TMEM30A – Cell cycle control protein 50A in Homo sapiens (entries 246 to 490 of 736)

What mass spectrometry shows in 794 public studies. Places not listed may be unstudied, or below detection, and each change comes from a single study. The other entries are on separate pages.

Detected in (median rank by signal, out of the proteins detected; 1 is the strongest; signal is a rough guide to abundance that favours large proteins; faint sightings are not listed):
  HT-29 cells: no. 3300 of 8300 (4 studies, 2600 to 4100)
  cerebral organoids: no. 3000 of 6800 (5 studies, 1800 to 4300)
  glioblastoma stem cells: no. 2100 of 3400 (1 study)
  colon mucosa: no. 2500 of 4600 (2 studies, 2300 to 2600)
  CD8+ T cell clones: no. 1900 of 2800 (1 study)
  LNCaP cells: no. 2900 of 6400 (4 studies, 1900 to 4500)
  SW620 cells: no. 3000 of 6800 (3 studies, 2000 to 4400)
  JHOC-5 cells: no. 3000 of 6900 (2 studies, 2800 to 3200)
  cultured adipocytes: no. 2800 of 6000 (1 study)
  A375 cells: no. 3000 of 6800 (7 studies, 2500 to 4600)
  imBMEP-A cells: no. 2200 of 3500 (1 study)
  enteroids: no. 2900 of 6300 (1 study)
  SKM-1 cells: no. 2800 of 6000 (1 study)
  LGG275 astrocytoma cells: no. 2700 of 5300 (1 study)
  HMC3 cells: no. 3300 of 8100 (2 studies, 1500 to 5100)
  SW480 cells: no. 3200 of 7400 (6 studies, 1900 to 4700)
  umbilical vein endothelial cells: no. 2800 of 5900 (3 studies, 1900 to 3800)
  NB4 cells: no. 2600 of 4900 (2 studies, 2100 to 3000)
  THP-1 cells (Homo sapiens with Semliki Forest virus): no. 2600 of 4900 (1 study)
  THP-1 macrophages: no. 2800 of 5500 (6 studies, 1900 to 3800)
  EGI-1 cells: no. 2800 of 5800 (1 study)
  intermediate monocytes: no. 2400 of 4100 (1 study)
  HEK293A cells: no. 2500 of 4400 (1 study)
  GSC456 glioblastoma stem cells: no. 3100 of 7000 (1 study)
  pancreatic duct-like organoids: no. 2400 of 4200 (1 study)
  CuFi-5 cells: no. 2300 of 3700 (1 study)
  glioblastoma cells: no. 3100 of 6800 (4 studies, 1500 to 4400)
  liver spheroids: no. 2900 of 5900 (1 study)
  pericytes (Homo sapiens with Severe acute respiratory syndrome coronavirus 2): no. 3000 of 6500 (1 study)
  cholangiocytes: no. 3300 of 7500 (1 study)
  olfactory mucosa: no. 2200 of 3300 (1 study)
  colon submucosa/wall: no. 2100 of 3000 (1 study)
  mature monocyte-derived dendritic cells: no. 2300 of 3800 (1 study)
  dermal microvascular endothelial cells: no. 3100 of 6700 (2 studies, 2800 to 3400)
  KBM-7 cells: no. 3300 of 7500 (1 study)
  medulloblastoma: no. 3300 of 7700 (2 studies, 2800 to 3800)
  Caco-2 cells (Homo sapiens with Severe acute respiratory syndrome coronavirus 2): no. 3000 of 6300 (2 studies, 2800 to 3200)
  PLB-985 cells: no. 2900 of 5900 (1 study)
  paraganglioma: no. 2200 of 3500 (1 study)
  U2OS cells: no. 3100 of 6700 (11 studies, middle half 2700 to 3400)
  induced pluripotent stem cells: no. 3400 of 7800 (11 studies, middle half 2800 to 3600)
  bronchial epithelial cells (Homo sapiens with Severe acute respiratory syndrome-related coronavirus): no. 2800 of 5400 (1 study)
  low-grade serous ovarian carcinoma cell lines: no. 2800 of 5500 (1 study)
  SK-N-SH cells (Homo sapiens with Japanese encephalitis virus): no. 2200 of 3200 (1 study)
  skin tumor: no. 3100 of 6500 (1 study)
  BT-474 cells: no. 3400 of 7700 (2 studies, 3200 to 3600)
  cardiac microtissue: no. 2200 of 3300 (1 study)
  22Rv1 cells: no. 3000 of 6000 (2 studies, 2500 to 3500)
  K562 cells: no. 3200 of 7000 (11 studies, middle half 2300 to 3900)
  HEK293T cells: no. 3300 of 7100 (19 studies, middle half 2900 to 3800)
  SK-N-SH cells (Homo sapiens with West Nile virus): no. 2200 of 3200 (1 study)
  OCI-AML3 cells: no. 2600 of 4300 (3 studies, 1100 to 2600)
  embryonic stem cells: no. 3300 of 7200 (5 studies, 1500 to 5200)
  SK-MEL-2 cells: no. 3200 of 6600 (1 study)
  mature monocyte-derived dendritic cells (Homo sapiens with human herpesvirus 1): no. 2400 of 3800 (1 study)
  Tig120 fibroblasts: no. 2300 of 3500 (1 study)
  A431 cells: no. 3500 of 8000 (2 studies, 3300 to 3600)
  choroid plexus organoids: no. 3100 of 6300 (1 study)
  SH-SY5Y cells: no. 3400 of 7500 (11 studies, middle half 3100 to 4200)
  SU.86.86 cells: no. 3500 of 7900 (1 study)
  metastatic pancreatic ductal adenocarcinoma tumor: no. 3300 of 7000 (1 study)
  colon goblet cells: no. 3200 of 6800 (1 study)
  MEL202 R625G-DEG cells: no. 3500 of 7900 (1 study)
  right atrial appendage: no. 2500 of 3900 (1 study)
  HepG2 cells: no. 3300 of 7000 (16 studies, middle half 2700 to 3700)
  pericytes (Homo sapiens with Human immunodeficiency virus 1 with Severe acute respiratory syndrome coronavirus 2): no. 3200 of 6500 (1 study)
  patient-derived tumoroids: no. 3200 of 6600 (1 study)
  BT-20 cells: no. 3600 of 8100 (1 study)
  LS174T cells: no. 3100 of 6000 (1 study)
  NCI-H929 cells: no. 3700 of 8500 (1 study)
  U251 cells: no. 2900 of 5400 (3 studies, 2200 to 4500)
  BT-549 cells: no. 3300 of 7000 (3 studies, 1400 to 4200)
  ML-2 cells: no. 3000 of 5800 (1 study)
  MM6 cells: no. 3100 of 5900 (1 study)
  WaGa cells (Homo sapiens with Merkel cell polyomavirus): no. 2500 of 4000 (1 study)
  GAMG cells: no. 3300 of 7000 (2 studies, 3200 to 3500)
  peripheral blood leukemia cells: no. 3000 of 5600 (3 studies, 2600 to 3400)
  MCF10A cells: no. 3300 of 6800 (6 studies, 1200 to 4000)
  carotid atherosclerotic plaque: no. 2700 of 4400 (1 study)
  HL-60 cells: no. 3100 of 5800 (2 studies, 2700 to 3400)
  hepatocyte spheroids: no. 2400 of 3700 (1 study)
  EBC-1 cells: no. 3400 of 7100 (1 study)
  colon organoids: no. 3500 of 7500 (1 study)
  NBL-S cells: no. 2500 of 3900 (1 study)
  neuroblastoma cells: no. 2500 of 3800 (1 study)
  iPSC-derived dopaminergic neurons: no. 3800 of 8800 (1 study)
  iPSC-derived endothelial cells: no. 3300 of 6700 (1 study)
  lung: no. 3100 of 5800 (5 studies, 2100 to 3500)
  meibomian gland carcinoma cells: no. 2500 of 3800 (1 study)
  A549-ACE2 cells: no. 3100 of 5700 (1 study)
  HSMM-C3 cells: no. 2600 of 4100 (1 study)
  skin-derived mast cells: no. 2600 of 4100 (1 study)
  liver: no. 2900 of 5000 (12 studies, middle half 2300 to 3400)
  H1299 cells: no. 3500 of 7500 (2 studies, 1800 to 5300)
  A549-hACE2 cells: no. 3300 of 6700 (1 study)
  SK-OV-3 cells: no. 2800 of 4900 (1 study)
  DKFZ-BT66 cells: no. 3100 of 5700 (1 study)
  Jurkat cells: no. 3300 of 6700 (12 studies, middle half 2700 to 4100)
  A549-ACE2 cells (Homo sapiens with Severe acute respiratory syndrome-related coronavirus): no. 3100 of 5700 (1 study)
  OPM-2 cells: no. 3700 of 8100 (1 study)
  CaOV3 cells: no. 2900 of 5000 (1 study)
  macrophages: no. 2600 of 3900 (1 study)
  Kasumi-1 cells: no. 3000 of 5200 (2 studies, 2900 to 3100)
  melanoma: no. 3500 of 7300 (3 studies, 2400 to 3700)
  BLM cells: no. 3600 of 7700 (1 study)
  NALM-6 cells: no. 3700 of 8100 (1 study)
  skeletal muscle myotubes: no. 2500 of 3600 (1 study)
  SD-1 cells: no. 3100 of 5700 (1 study)
  RPMI-8226 cells: no. 3200 of 6200 (2 studies, 3000 to 3500)
  LP-1 cells: no. 3700 of 8100 (1 study)
  lymphoma cell lines: no. 3900 of 9100 (1 study)
  keratinocytes: no. 2500 of 3700 (2 studies, 2300 to 2700)
  EOL-1 cells: no. 3200 of 5900 (1 study)
  SIG-M5 cells: no. 3200 of 5800 (1 study)
  KCNR cells: no. 3900 of 8700 (1 study)
  jejunal enteroids: no. 3400 of 6700 (1 study)
  UM-UC-3 cells: no. 3000 of 5200 (1 study)
  A549-hACE2 cells (Homo sapiens with Severe acute respiratory syndrome coronavirus 2): no. 3400 of 6700 (1 study)
  trophectoderm-like cells: no. 3900 of 8600 (1 study)
  PC-3 cells: no. 3500 of 6900 (5 studies, 2000 to 5100)
  PNT1A cells: no. 3000 of 5300 (1 study)
  BT40 cells: no. 2800 of 4600 (1 study)
  MAST109 cells: no. 3900 of 8700 (1 study)
  skull bone marrow: no. 2800 of 4300 (1 study)
  SaOS-2 cells: no. 3500 of 7000 (1 study)
  SW1990 cells: no. 3500 of 7000 (1 study)
  HFF-1 cells (Homo sapiens with Human betaherpesvirus 5): no. 3000 of 5100 (1 study)
  SET-2 cells: no. 3200 of 5900 (1 study)
  dermal lymphatic endothelial cells: no. 2900 of 4600 (1 study)
  SNU-423 cells: no. 3400 of 6600 (1 study)
  TIG-3 cells: no. 3500 of 6700 (1 study)
  RC-K8 cells: no. 3800 of 7800 (1 study)
  PANC-1 cells: no. 3600 of 7200 (4 studies, 3200 to 4500)
  RPE1 cells: no. 3000 of 5100 (2 studies, 2900 to 3200)
  KG-1a cells: no. 3300 of 6000 (1 study)
  RKO cells: no. 3600 of 7100 (4 studies, 3200 to 4600)
  gingival fibroblasts (Homo sapiens with Human alphaherpesvirus 1): no. 3100 of 5200 (1 study)
  U937 cells: no. 3100 of 5400 (4 studies, 1100 to 3600)
  MOLT-4 cells: no. 3400 of 6100 (1 study)
  OCI-Ly1 cells: no. 3800 of 7900 (1 study)
  subcutaneous adipose tissue: no. 2700 of 3900 (1 study)
  MUTZ-3 cells: no. 2800 of 4200 (1 study)
  bone marrow plasma cells: no. 3000 of 4900 (2 studies, 2300 to 3800)
  iPSC-derived cardiac cells: no. 3600 of 6800 (1 study)
  intestinal organoid monolayers (Homo sapiens with microbial community): no. 3500 of 6300 (1 study)
  pleura: no. 3300 of 5500 (1 study)
  HCT116 cells: no. 3700 of 7200 (13 studies, middle half 2900 to 4100)
  RH36 cells: no. 2900 of 4300 (1 study)
  granulosa cells: no. 3200 of 5200 (2 studies, 3100 to 3200)
  1321N1 cells: no. 4600 of 11000 (1 study)
  HaCaT cells: no. 4000 of 8400 (3 studies, 2900 to 4800)
  T2 cells: no. 3000 of 4700 (1 study)
  kidney cortex: no. 3500 of 6200 (1 study)
  A549 cells: no. 3800 of 7400 (16 studies, middle half 2700 to 4000)
  ME-1 cells: no. 3400 of 5800 (1 study)
  SUM159PT cells: no. 3300 of 5600 (3 studies, 2500 to 3600)
  SK-N-BE(2) cells: no. 3700 of 6800 (2 studies, 3600 to 3700)
  stem cell-derived cerebral organoids: no. 3300 of 5600 (1 study)
  jejunal mucosa: no. 3600 of 6400 (1 study)
  kidney: no. 3300 of 5400 (2 studies, 2600 to 4000)
  renal proximal tubular epithelial cells: no. 3900 of 7500 (1 study)
  A549-ACE2 cells (Homo sapiens with Severe acute respiratory syndrome coronavirus 2): no. 3400 of 5700 (1 study)
  Mast97 cells: no. 4200 of 8700 (1 study)
  iPSC-derived myoblasts: no. 3400 of 5700 (1 study)
  KYSE-270 cells: no. 4100 of 8300 (1 study)
  renal proximal tubular epithelial cells (Homo sapiens with BK polyomavirus): no. 3900 of 7500 (1 study)
  A2780 cells: no. 3900 of 7300 (3 studies, 3300 to 4700)
  IGROV1 cells: no. 3200 of 5200 (1 study)
  adrenal gland: no. 3800 of 6900 (2 studies, 2700 to 4900)
  MDA-MB-231-LM2 cells: no. 3400 of 5600 (1 study)
  RS4;11 cells: no. 3500 of 5800 (1 study)
  pericytes: no. 3700 of 6500 (1 study)
  SK-MEL-239 cells: no. 3100 of 4700 (1 study)
  prostate cancer organoids: no. 3900 of 7100 (1 study)
  stem cell-derived islets: no. 3100 of 4700 (1 study)
  foreskin fibroblasts: no. 3900 of 7200 (1 study)
  JJN-3 cells: no. 4200 of 8400 (1 study)
  PSN1 cells: no. 4300 of 8900 (1 study)
  bone marrow mesenchymal stem cells: no. 3400 of 5500 (2 studies, 2000 to 4800)
  SNU-C5 cells: no. 4100 of 8000 (1 study)
  HFFF2 cells: no. 3800 of 6700 (1 study)
  ES-2 cells: no. 3200 of 4800 (1 study)
  aortic smooth muscle cells: no. 3400 of 5300 (1 study)
  HEK293 Flp-In cells: no. 4300 of 8400 (1 study)
  NCI-H660 cells: no. 4500 of 9500 (1 study)
  MCF-7 cells: no. 4100 of 7800 (11 studies, middle half 3700 to 4500)
  Hep3B2.1-7 cells: no. 3800 of 6600 (1 study)
  AML blasts: no. 3600 of 5800 (2 studies, 2900 to 4300)
  MRC-5 cells: no. 3600 of 5900 (1 study)
  OCI-AML5 cells: no. 3600 of 5900 (1 study)
  SNU-C5 cells (Homo sapiens with Escherichia coli): no. 4500 of 9100 (1 study)
  UT-7 cells: no. 3600 of 5900 (1 study)
  A-498 cells: no. 4100 of 7400 (1 study)
  kidney tubulointerstitium: no. 3900 of 6800 (1 study)
  KG-1 cells: no. 3700 of 6000 (1 study)
  cervical squamous cell carcinoma cells: no. 3800 of 6300 (1 study)
  CD34+ hematopoietic stem/progenitor cells: no. 4000 of 7000 (1 study)
  HEL92.1.7 cells: no. 3600 of 5800 (1 study)
  HPAC cells: no. 3800 of 6100 (1 study)
  BJ-5ta cells: no. 3800 of 6400 (1 study)
  Capan-2 cells: no. 3400 of 4900 (1 study)
  T47D cells: no. 3800 of 6400 (2 studies, 3700 to 4000)
  SKOV3-IP1 cells: no. 3800 of 6300 (1 study)
  MRC-5 cells (Homo sapiens with Simian adenovirus Y25 with Severe acute respiratory syndrome coronavirus 2): no. 3700 of 5900 (1 study)
  pancreatic tumor: no. 4400 of 8200 (2 studies, 4300 to 4500)
  D283 Med cells: no. 4800 of 9600 (1 study)
  myocardium: no. 3800 of 6000 (1 study)
  MDA-MB-468 cells: no. 4000 of 6700 (3 studies, 3100 to 4600)
  HPNE cells: no. 3400 of 4900 (1 study)
  hESC-derived organoids: no. 4100 of 7200 (1 study)
  mesenchymal stem cells: no. 4000 of 6800 (3 studies, 1700 to 4700)
  organotypic epidermis: no. 4000 of 6700 (1 study)
  MIA PaCa-2 cells: no. 4100 of 6900 (4 studies, 2800 to 4200)
  DAOY cells: no. 3800 of 5900 (2 studies, 3300 to 4300)
  glioma stem cells: no. 4600 of 8500 (2 studies, 3600 to 5500)
  pluripotent stem cells: no. 3700 of 5600 (1 study)
  KM12 cells: no. 4100 of 6700 (1 study)
  breast: no. 4300 of 7300 (1 study)
  AsPC-1 cells: no. 4100 of 6700 (1 study)
  THP-1 macrophages (Homo sapiens with Vaccinia virus): no. 4300 of 7200 (1 study)
  SK-MEL-147 cells: no. 4500 of 8000 (1 study)
  HUVEC-CS cells: no. 3900 of 5900 (1 study)
  osteoblasts: no. 4300 of 7100 (1 study)
  embryoid bodies: no. 4300 of 7200 (1 study)
  A549 cells (Homo sapiens with Simian adenovirus Y25 with Severe acute respiratory syndrome coronavirus 2): no. 4100 of 6400 (1 study)
  jejunal enterocytes: no. 4000 of 6200 (1 study)
  cancer cell lines: no. 4300 of 6900 (2 studies)
  colorectal cancer organoids: no. 4200 of 6400 (1 study)
  giant cell tumor of bone cells: no. 4400 of 7000 (1 study)
  HFFF-TERT fibroblasts (Homo sapiens with human cytomegalovirus): no. 4500 of 7300 (1 study)
  U-87 MG cells: no. 4700 of 7900 (2 studies, 3700 to 5600)
  K029A cells: no. 4300 of 6600 (1 study)
  MD55A3 cells: no. 4600 of 7700 (1 study)
  HaCaT cells (Homo sapiens with Human alphaherpesvirus 1): no. 4300 of 6600 (1 study)
  HFFF2 cells (Homo sapiens with Human betaherpesvirus 5): no. 4500 of 6800 (1 study)
  osteosarcoma cells: no. 4600 of 7100 (1 study)
  GP2d cells: no. 4300 of 6200 (1 study)
  LNCaP AI cells: no. 4600 of 6700 (1 study)
  cultured breast cell line: no. 4800 of 6900 (1 study)
  OV81.2 cells: no. 4900 of 7200 (1 study)
  urothelial cells: no. 5000 of 7500 (1 study)
  LM2 cells: no. 5000 of 7400 (1 study)
  Flp-In 293 cells: no. 5100 of 7700 (1 study)
  urothelial cells (Homo sapiens with BK polyomavirus): no. 5100 of 7500 (1 study)
  mammary xenograft tumor (Homo sapiens with Mus musculus): no. 5300 of 8100 (1 study)